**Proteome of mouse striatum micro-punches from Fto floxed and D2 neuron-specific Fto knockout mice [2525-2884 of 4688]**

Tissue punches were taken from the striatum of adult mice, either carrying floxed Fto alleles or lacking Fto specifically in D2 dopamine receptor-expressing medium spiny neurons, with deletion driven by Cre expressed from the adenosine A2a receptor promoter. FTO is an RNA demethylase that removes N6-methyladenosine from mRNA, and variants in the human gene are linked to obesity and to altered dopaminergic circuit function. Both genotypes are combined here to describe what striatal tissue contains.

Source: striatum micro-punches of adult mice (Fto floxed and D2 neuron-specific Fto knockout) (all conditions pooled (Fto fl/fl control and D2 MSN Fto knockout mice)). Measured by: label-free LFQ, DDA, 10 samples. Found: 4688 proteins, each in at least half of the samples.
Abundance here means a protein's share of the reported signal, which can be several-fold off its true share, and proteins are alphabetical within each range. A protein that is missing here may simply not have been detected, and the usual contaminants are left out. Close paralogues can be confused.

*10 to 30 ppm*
2310061I04Rik [B8JJ66]; Aamdc [Q8R0P4]; Aarsd1 [Q3THG9]; Abcf1 [Q6P542]; Abcf2 [Q99LE6]; Abhd14b [Q8VCR7]; Acads [Q07417]; Acbd6 [Q9D061]; Acox1 [Q9R0H0]; Acp6 [Q8BP40]; Acsf3 [Q3URE1]; Actl6b [Q99MR0]; Adck1 [Q9D0L4]; Adrm1 [Q9JKV1]; Aimp2 [Q8R010]; Ak5 [Q920P5]; Aldh3b1 [Q80VQ0]; Ampd3 [O08739]; Anp32e [P97822]; Ap1s2 [Q9DB50]; Ap3s2 [Q8BSZ2]; Apc [Q61315]; Apod [P51910]; Aqp4 [P55088]; Arfip1 [G5E8V9].
Arhgap33 [Q80YF9]; Arhgap5 [P97393]; Arhgef9 [Q3UTH8]; Arid1a [A2BH40]; Arih1 [Q9Z1K5]; Arl15 [Q8BGR6]; Armc6 [Q8BNU0]; As3mt [Q91WU5]; Asah1 [Q9WV54]; Astn1 [Q61137]; Atg4b [Q8BGE6]; Atg7 [Q9D906]; Baiap3 [Q80TT2]; Bcam [Q9R069]; Bcap29 [Q61334]; Bclaf1 [Q8K019]; Bles03 [Q8VD62]; Bola1 [Q9D8S9]; Bpgm [P15327]; C2cd5 [Q7TPS5]; Cacna1a [P97445]; Cad [B2RQC6]; Cald1 [Q8VCQ8]; Camk1 [Q91YS8]; Camlg [P49070].
Cars2 [Q8BYM8]; Cbx5 [Q61686]; Ccar1 [Q8CH18]; Ccdc51 [Q3URS9]; Cd99l2 [Q8BIF0]; Cdc42ep1 [Q91W92]; Cdh11 [P55288]; Cdk14 [O35495]; Cdk18 [Q04899]; Cetn2 [Q9R1K9]; Chd4 [Q6PDQ2]; Chgb [P16014]; Chmp1b2 [Q9CQD4]; Chmp2a [Q9DB34]; Chp1 [P61022]; Cisd2 [Q9CQB5]; Ckap4 [Q8BMK4]; Clec16a [Q80U30]; Clmn [Q8C5W0]; Clns1a [Q61189]; Clvs1 [Q9D4C9]; Cnpy2 [Q9QXT0]; Cntfr [O88507]; Coa7 [Q921H9]; Comt [O88587].
Cope [O89079]; Copg2 [Q9QXK3]; Copz1 [P61924]; Coq8a [Q60936]; Coro2a [Q8C0P5]; Cox17 [P56394]; Cpm [Q80V42]; Cpsf6 [Q6NVF9]; Crabp1 [P62965]; Cryl1 [Q99KP3]; Cul4a [Q3TCH7]; Cygb [Q9CX80]; Daam2 [Q80U19]; Ddhd2 [Q80Y98]; Ddi2 [A2ADY9]; Ddost [O54734]; Dhodh [O35435]; Dis3l2 [Q8CI75]; Dkc1 [Q9ESX5]; Dnajb1 [Q9QYJ3]; Dnajb11 [Q99KV1]; Dnajc7 [Q9QYI3]; Dnajc8 [Q6NZB0]; Dnal1 [Q05A62]; Drg1 [P32233].
Ech1 [O35459]; Echdc1 [Q9D9V3]; Eif1ax/Eif1a [Q8BMJ3]; Eif3h [Q91WK2]; Eif5b [Q05D44]; Emc1 [Q8C7X2]; Eml4 [Q3UMY5]; Enoph1 [Q8BGB7]; Ero1a/Ero1b [Q8R180]; Evi5l [H3BKQ3]; Faf2 [Q3TDN2]; Fahd1 [Q8R0F8]; Fam114a2 [Q8VE88]; Fam171a1 [A2ATK9]; Fam210a [Q8BGY7]; Fdxr [Q61578]; Fgb [Q8K0E8]; Fkbp15 [Q6P9Q6]; Fkbp3 [Q62446]; Flnb [Q80X90]; Fubp3 [A2AJ72]; Gabra4 [Q9D6F4]; Gbe1 [Q9D6Y9]; Gcsh [Q91WK5]; Gfus [P23591].
Ggps1 [Q9WTN0]; Glrx5 [Q80Y14]; Gnai3 [Q9DC51]; Gnb4 [P29387]; Gng4 [P50153]; Gnpda2 [Q9CRC9]; Grik2 [P39087]; Grk6 [O70293]; Gspt2 [Q149F3]; Gyg1 [Q9R062]; H1-1 [P43275]; Habp4 [Q9JKS5]; Hectd1 [Q69ZR2]; Herc4 [Q6PAV2]; Hint3 [Q9CPS6]; Htatsf1 [Q8BGC0]; Igsf21 [Q7TNR6]; Isca2 [Q9DCB8]; Itgb8 [Q0VBD0]; Jcad [Q5DTX6]; Kazn [Q69ZS8]; Kcna2 [P63141]; Kcnab1 [P63143]; Kcnip2 [Q9JJ69]; Kpna1 [Q60960].
Kpna4 [O35343]; Ksr1 [Q61097]; Kyat1 [Q8BTY1]; Lamp5 [Q9D387]; Larp7 [Q05CL8]; Lingo1 [Q9D1T0]; Lmtk3 [Q5XJV6]; Lrrc40 [Q9CRC8]; Lrrc4b [P0C192]; Lsm6 [P62313]; M6pr [P24668]; Macrod2 [Q3UYG8]; Magoh/Magohb [P61327]; Manf [Q9CXI5]; Map2k2 [Q63932]; Map4k4 [P97820]; Marchf5 [Q3KNM2]; Matk [P41242]; Mblac2 [Q8BL86]; Micu3 [Q9CTY5]; Mien1 [Q9CQ86]; Mix23 [Q8R3Q6]; Mrpl1 [Q99N96]; Mrpl11 [Q9CQF0]; Mrpl22 [Q8BU88].
Mrpl28 [Q9D1B9]; Mrpl46 [Q9EQI8]; Mta1 [Q8K4B0]; Mtcl1 [Q3UHU5]; Mtmr1 [Q9Z2C4]; Mtss2 [Q6P9S0]; Mtx3 [D3YTP3]; Mug1/Mug2 [P28665]; Nav1 [Q8CH77]; Ncoa7 [Q6DFV7]; Ndufaf4 [Q9D1H6]; Ndufaf7 [Q9CWG8]; Nexn [Q7TPW1]; Nlgn2 [Q69ZK9]; Nol3 [Q9D1X0]; Nsg1 [Q62092]; Nt5c3b [Q3UFY7]; Nudt21 [Q9CQF3]; Nudt5 [Q9JKX6]; Nup155 [Q99P88]; Osbpl2 [Q8BX94]; Otud6b [Q8K2H2]; Oxsr1 [Q6P9R2]; Pabpc4 [Q91YZ8]; Pabpn1 [Q8CCS6].
Pacs2 [Q3V3Q7]; Pcdh10 [Q925I8]; Pcdh9 [F8VPK8]; Pcdhgc5 [Q91XW9]; Pcnp [Q6P8I4]; Pde4a [O89084]; Pde6d [O55057]; Pdlim5 [Q8CI51]; Pdp1 [Q3UV70]; Pds5b [Q4VA53]; Pdzd8 [B9EJ80]; Pgs1 [Q8BHF7]; Phactr3 [Q8BYK5]; Pi4k2a [Q2TBE6]; Piezo2 [Q8CD54]; Pitpnm3 [Q3UHE1]; Plgrkt [Q9D3P8]; Pls1 [Q3V0K9]; Plxnb2 [B2RXS4]; Ppil1 [Q9D0W5]; Ppp1r12b [Q8BG95]; Ppp1r12c [Q3UMT1]; Ppp1r13b [Q62415]; Ppp2ca [P63330]; Ppp2r2d [Q925E7].
Ppp4r4 [Q8C0Y0]; Ppp6r1 [Q7TSI3]; Ppp6r2 [Q8R3Q2]; Preb [Q9WUQ2]; Prkaa1 [Q5EG47]; Prkag2 [Q91WG5]; Prkcd [P28867]; Prpf6 [Q91YR7]; Prpsap1 [Q9D0M1]; Psme2 [P97372]; Psme3ip1 [Q91WE2]; Ptgds [O09114]; Ptpra [P18052]; Ptrh2 [Q8R2Y8]; Pym1 [Q8CHP5]; Qars1 [Q8BML9]; Rab15 [Q8K386]; Rab24 [P35290]; Rab27b [Q99P58]; Rab33a [P97950]; Rab33b [O35963]; Rabggtb [P53612]; Rae1 [Q8C570]; Raly [Q64012]; Rap2c [Q8BU31].
Rb1cc1 [Q9ESK9]; Rbfox1 [Q9JJ43]; Rbm39 [Q8VH51]; Rbm8a [Q9CWZ3]; Rcc2 [Q8BK67]; Rdh11 [Q9QYF1]; Rdh14 [Q9ERI6]; Rexo2 [Q9D8S4]; Rgs10 [Q9CQE5]; Rgs20 [Q9QZB1]; Rhof [Q8BYP3]; Rpl30 [P62889]; Rpl36 [P47964]; Rpl9 [P51410]; Rprd1a [Q8VDS4]; Rps24 [P62849]; Rps28 [P62858]; Rps6ka5 [Q8C050]; Rtn4ip1 [Q924D0]; Sacs [Q9JLC8]; Sar1b [Q9CQC9]; Sarm1 [Q6PDS3]; Scg3 [P47867]; Scg5 [P12961]; Scn1a [A2APX8].
Sec13 [Q9D1M0]; Sec16a [E9QAT4]; Sec61b [Q9CQS8]; Sephs2 [P97364]; Sez6l2 [Q4V9Z5]; Sf3a3 [Q9D554]; Sgsm2 [Q80U12]; Sirt5 [Q8K2C6]; Slc16a1 [P53986]; Slc23a2 [Q9EPR4]; Slc25a18 [Q9DB41]; Slc25a20 [Q9Z2Z6]; Slc27a1 [Q60714]; Slc30a9 [Q5IRJ6]; Slc38a3 [Q9DCP2]; Slc6a9 [P28571]; Slc7a8 [Q9QXW9]; Sltm [Q8CH25]; Smarca2 [Q6DIC0]; Smarce1 [O54941]; Smc1a [Q9CU62]; Smc3 [Q9CW03]; Smcr8 [Q3UMB5]; Snapin [Q9Z266]; Snrpa1 [P57784].
Snrpb/Snrpn [P27048]; Snrpc [Q62241]; Snw1 [Q9CSN1]; Snx15 [Q91WE1]; Snx30 [Q8CE50]; Sorcs2 [Q9EPR5]; Sort1 [Q6PHU5]; Srp54 [P14576]; Suox [Q8R086]; Supt5h [O55201]; Supv3l1 [Q80YD1]; Surf4 [Q64310]; Synpr [Q8BGN8]; Sypl1 [O09117]; Syt3 [O35681]; Syt6 [Q9R0N8]; Tagln [P37804]; Tagln2 [Q9WVA4]; Tamm41 [Q3TUH1]; Tars2 [Q3UQ84]; Tbce [Q8CIV8]; Tcof1 [O08784]; Tcp11l1 [Q8BTG3]; Tenm4 [Q3UHK6]; Tesc [Q9JKL5].
Tfrc [Q62351]; Thumpd1 [Q99J36]; Tial1/Tia1 [P70318]; Tigar [Q8BZA9]; Timm8a1 [Q9WVA2]; Tmed9 [Q99KF1]; Tmem11 [Q8BK08]; Tmem132a [Q922P8]; Tmem35a [Q9D328]; Tnc [Q80YX1]; Tp53bp1 [P70399]; Tra2b [P62996]; Trappc12 [Q8K2L8]; Trappc8 [E9PY51]; Trmt112 [Q9DCG9]; Tspan2 [Q922J6]; Ttc1 [Q91Z38]; Ttyh3 [Q6P5F7]; U2af1 [Q9D883]; Ube2k [P61087]; Ube2z [Q3UE37]; Ube3c [Q80U95]; Ubxn1 [Q922Y1]; Ubxn7 [Q6P5G6]; Uros [P51163].
Usp24 [B1AY13]; Usp47 [Q8BY87]; Vac14 [Q80WQ2]; Vamp3 [P63024]; Vcam1 [P29533]; Vps37b [Q8R0J7]; Yars2 [Q8BYL4]; Ylpm1 [Q9R0I7]; Zdhhc5 [Q8VDZ4]; Znf512 [Q69Z99].